== Protein PRRC1 (Prrc1) in Mus musculus (entries 1 to 169 of 339) ==

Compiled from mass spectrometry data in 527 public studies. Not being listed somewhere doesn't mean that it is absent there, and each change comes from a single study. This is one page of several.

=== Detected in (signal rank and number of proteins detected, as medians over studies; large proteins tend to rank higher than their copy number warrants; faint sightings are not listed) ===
- pancreatic beta cells  #300 of 2700 (2 studies, 230 to 360)
- sublingual gland  #490 of 3900 (1 study)
- pancreatic islets  #660 of 5700 (6 studies, 420 to 920)
- pancreas  #620 of 4800 (4 studies, 130 to 860)
- skin fibroblasts  #700 of 5400 (1 study)
- lacrimal gland  #370 of 1500 (1 study)
- lung fibroblasts  #900 of 7100 (1 study)
- proximal colon  #840 of 5900 (1 study)
- cortical astrocytes  #900 of 6500 (1 study)
- submandibular gland  #700 of 3900 (1 study)
- nucleus pulposus  #750 of 4300 (1 study)
- C2C12 myoblasts  #510 of 1700 (1 study)
- distal colon  #980 of 6000 (1 study)
- fibroblasts  #1100 of 7900 (1 study)
- pericytes  #920 of 5000 (1 study)
- cochlea  #500 of 1500 (1 study)
- prostate  #750 of 3100 (2 studies, 550 to 960)
- ear dermis  #630 of 2000 (1 study)
- back skin dermis  #630 of 1900 (1 study)
- calvarial osteoblasts  #1000 of 4800 (1 study)
- Paneth cells  #1000 of 4600 (1 study)
- pancreatic epithelial cells  #1200 of 5400 (1 study)
- mast cells  #1300 of 6600 (1 study)
- mini-oocytes  #1300 of 6000 (1 study)
- Paneth cells (Mus musculus with Salmonella enterica)  #1100 of 4600 (1 study)
- large intestine  #1500 of 7300 (1 study)
- stomach  #1500 of 7700 (3 studies, 1300 to 1600)
- thoracic aorta  #1500 of 7900 (1 study)
- N9 microglia  #1400 of 6300 (1 study)
- paw skin  #1500 of 6900 (2 studies, 1200 to 1800)
- epididymal white adipose tissue  #1300 of 5500 (4 studies, 1100 to 2000)
- embryo head  #1500 of 7400 (1 study)
- gastric epithelial cells  #1200 of 4400 (1 study)
- forepaw  #1100 of 3500 (1 study)
- natural killer cells  #1300 of 4600 (2 studies, 860 to 1600)
- small intestine  #1500 of 6000 (2 studies, 1300 to 1600)
- ileum  #1200 of 3800 (2 studies, 990 to 1300)
- spinal cord macrophages  #1700 of 8400 (1 study)
- RAW264.7 cells  #1400 of 5100 (4 studies, 830 to 3300)
- BMA3.1A7 cells  #1500 of 5500 (1 study)
- subcutaneous adipose tissue  #1800 of 8700 (1 study)
- Hoxb8-derived macrophages  #1400 of 5100 (2 studies, 1200 to 1600)
- lymph node fibroblastic reticular cells  #1000 of 2800 (1 study)
- kidney tubules  #1600 of 6100 (2 studies, 1500 to 1600)
- TtT/GF cells  #890 of 2000 (1 study)
- Hepa 1-6 cells  #1600 of 6100 (2 studies, 810 to 2500)
- activated T cells  #1000 of 2300 (1 study)
- lineage-negative bone marrow cells  #1300 of 4000 (1 study)
- marginal zone B cells  #1500 of 4900 (1 study)
- splenic marginal zone B cells  #1500 of 4900 (1 study)
- liver  #1500 of 4800 (83 studies, middle half 1300 to 1800)
- Pfa1 cells  #1400 of 4100 (1 study)
- hepatocytes  #1800 of 6600 (3 studies, 1700 to 2700)
- bone marrow-derived macrophages  #1600 of 5100 (11 studies, middle half 1300 to 1800)
- NSC-34 cells  #1800 of 6300 (1 study)
- colon  #1400 of 3900 (9 studies, middle half 1200 to 1500)
- granulosa cells  #1300 of 3200 (1 study)
- B16-F10 cells  #1900 of 7400 (1 study)
- soleus muscle  #1500 of 4800 (5 studies, 1200 to 2100)
- 3T3-L1 adipocytes  #1200 of 3000 (1 study)
- blood progenitor cells  #2100 of 8300 (1 study)
- gonadal white adipocytes  #2000 of 7600 (1 study)
- activated B cells  #2000 of 7800 (2 studies, 1800 to 2200)
- hematopoietic progenitor cells  #1900 of 6600 (1 study)
- intestine  #2000 of 7600 (3 studies, 1600 to 2300)
- skeletal muscle  #1400 of 3800 (7 studies, 1000 to 2400)
- iKras PDAC cells  #1700 of 5100 (1 study)
- visceral adipose tissue  #1900 of 6300 (2 studies, 1800 to 1900)
- MIN6 cells  #2200 of 8300 (1 study)
- testis  #2000 of 7200 (5 studies, 1700 to 2800)
- cardiac outflow tract  #1900 of 6200 (1 study)
- aortic arch  #990 of 1700 (1 study)
- skin  #1300 of 2600 (4 studies, 1100 to 1400)
- C2C12 myotubes  #1500 of 3700 (4 studies, 1500 to 1900)
- spermatogonia  #2100 of 7300 (1 study)
- embryonic fibroblasts  #1900 of 5900 (22 studies, middle half 1400 to 2400)
- AML cells  #1900 of 5600 (1 study)
- osteoclasts  #1500 of 3400 (1 study)
- B16 cells  #1900 of 5600 (1 study)
- jejunum  #2200 of 7600 (2 studies, 1400 to 3000)
- blood plasma  #1200 of 2400 (1 study)
- lens  #1400 of 3100 (2 studies, 1300 to 1500)
- NIH-3T3 cells  #1900 of 5300 (6 studies, 1000 to 3000)
- lung  #2000 of 6300 (15 studies, middle half 1700 to 2500)
- astrocytes  #2100 of 6800 (2 studies)
- microglia  #2000 of 6100 (8 studies, middle half 1500 to 2400)
- cultured microglia  #2200 of 7000 (1 study)
- sciatic nerve  #2100 of 6400 (5 studies, 1100 to 3200)
- primary myoblasts  #2000 of 6000 (1 study)
- intestinal epithelial cells  #2200 of 7300 (1 study)
- macrophages  #2000 of 5500 (2 studies, 1600 to 2400)
- spleen  #2200 of 6400 (10 studies, middle half 1900 to 2300)
- cytotoxic T cells  #2200 of 6600 (5 studies, 1500 to 2800)
- adipose tissue  #2200 of 6500 (1 study)
- gonadal adipose tissue  #2200 of 6400 (1 study)
- bone marrow monocytes  #1700 of 4100 (1 study)
- spinal cord neural stem cells  #2000 of 5400 (1 study)
- bone marrow-derived macrophages (Mus musculus with Mycobacterium avium)  #1300 of 2100 (1 study)
- IMG microglial cells  #2400 of 7700 (2 studies, 2200 to 2600)
- kidney  #2100 of 5800 (20 studies, middle half 1600 to 2500)
- peripheral nerve  #1500 of 2900 (1 study)
- neuroblastoma tumor  #2500 of 8200 (2 studies, 2200 to 2800)
- peritoneal mast cells  #1900 of 4700 (1 study)
- subcutaneous white adipose tissue  #2200 of 6100 (3 studies, 1900 to 2200)
- mammary tumor cells  #1500 of 2800 (2 studies, 1400 to 1500)
- sperm  #1800 of 4200 (3 studies)
- diaphragm  #2200 of 6100 (1 study)
- primary neurons  #2700 of 9200 (1 study)
- pancreatic cancer organoids  #2000 of 5100 (1 study)
- ML-1 cells  #2400 of 7000 (1 study)
- heart left ventricle  #2100 of 5100 (2 studies, 1700 to 2400)
- dorsal root ganglion  #2600 of 7900 (3 studies, 2600 to 2700)
- neocortex  #2100 of 5100 (1 study)
- immortalized bone marrow-derived macrophages  #2100 of 5100 (3 studies, 2000 to 2300)
- reticulocytes  #1300 of 2000 (1 study)
- thymus  #2600 of 7900 (2 studies, 2600 to 2700)
- cecum  #1900 of 4200 (1 study)
- lung neutrophils  #1900 of 4200 (1 study)
- CD8+ T cells  #2400 of 6700 (10 studies, middle half 2200 to 2600)
- lung tumor  #2100 of 5000 (2 studies, 1800 to 2400)
- synovial fluid cells  #1700 of 3100 (1 study)
- γδT17 cells  #2300 of 6100 (1 study)
- tibialis anterior muscle  #1600 of 3000 (1 study)
- bone marrow-derived dendritic cells  #1700 of 3200 (1 study)
- back skin  #1800 of 3600 (1 study)
- colon epithelial cells  #2100 of 4700 (5 studies, 1100 to 2800)
- spermatocytes  #2500 of 7000 (1 study)
- pre-B cells  #1700 of 3000 (2 studies, 1300 to 2000)
- cancer-associated fibroblasts  #2300 of 5500 (1 study)
- GT1-7 cells  #1900 of 3700 (1 study)
- tenocytes  #2400 of 6200 (1 study)
- peritoneal exudate cells  #2200 of 4700 (1 study)
- Th17 cells  #2100 of 4600 (2 studies, 1100 to 3100)
- brain endothelial cells  #2200 of 4900 (4 studies, 2000 to 2400)
- forearm bone  #2500 of 6400 (1 study)
- C2C12 cells  #2500 of 6100 (2 studies, 2000 to 3000)
- B cells  #2500 of 6000 (3 studies, 1900 to 2500)
- peritoneal macrophages  #2600 of 6800 (1 study)
- spleen B cells  #2400 of 5900 (2 studies, 2400 to 2500)
- Hoxb8 progenitor cells  #2200 of 4800 (1 study)
- NCU10K cells  #1900 of 3600 (1 study)
- aorta  #2000 of 4000 (4 studies, 1200 to 2400)
- cortical thymic epithelial cells  #1700 of 2900 (1 study)
- muscle  #1900 of 3500 (2 studies, 1700 to 2100)
- T cells  #2700 of 6800 (2 studies, 1500 to 3900)
- immortalized macrophages  #1900 of 3400 (2 studies, 1100 to 2700)
- calvaria  #2200 of 4600 (1 study)
- ovary  #2700 of 6900 (2 studies, 1500 to 3900)
- glomerulus  #2600 of 6100 (3 studies, 2500 to 3400)
- Ba/F3 cells  #2300 of 4900 (3 studies, 860 to 2500)
- femur  #2600 of 6200 (1 study)
- bone marrow neutrophils  #2000 of 3800 (2 studies, 1900 to 2100)
- rectus femoris muscle  #1700 of 2700 (1 study)
- spinal cord stem cell cultures  #2300 of 4900 (1 study)
- Hoxb8-derived neutrophils  #2100 of 3900 (1 study)
- cortical neurons  #2500 of 5800 (6 studies, 2100 to 3300)
- LLC cells  #2500 of 5500 (1 study)
- left atrium  #2400 of 5300 (2 studies, 2200 to 2700)
- glomeruli  #3300 of 9700 (1 study)
- forebrain  #2900 of 7600 (1 study)
- preosteoclasts  #2500 of 5600 (1 study)
- E0771 cells  #2600 of 6000 (1 study)
- colon epithelium (Mus musculus with Citrobacter rodentium)  #2700 of 6300 (1 study)
- blastocyst  #2200 of 4300 (2 studies, 2000 to 2500)
- somites  #3000 of 7500 (1 study)
- BV-2 cells  #2700 of 6200 (3 studies, 2200 to 3800)
- anterior presomitic mesoderm  #3000 of 7500 (1 study)
- pelvis  #2700 of 6100 (1 study)
- liver endothelial cells  #2200 of 4100 (1 study)